== Sspo, SCO-spondin in Mus musculus ==

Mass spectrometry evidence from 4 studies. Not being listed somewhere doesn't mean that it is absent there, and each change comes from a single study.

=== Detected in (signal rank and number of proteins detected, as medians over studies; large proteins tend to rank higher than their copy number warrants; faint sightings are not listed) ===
• cortical GFP-negative cells: rank 1300 of 4700 (1 study)
• frontal cortex: rank 2700 of 4200 (1 study)
• brain endothelial cells: rank 4300 of 7200 (1 study)

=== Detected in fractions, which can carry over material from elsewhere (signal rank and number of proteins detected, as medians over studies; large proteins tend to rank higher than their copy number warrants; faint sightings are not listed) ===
• dermal microvascular endothelial cells, extracellular vesicles: rank 340 of 3300 (1 study)

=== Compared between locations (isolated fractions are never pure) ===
• GFP-positive interneurons vs GFP-negative cells, both sham [Mus musculus]: 3.2× higher (n=6)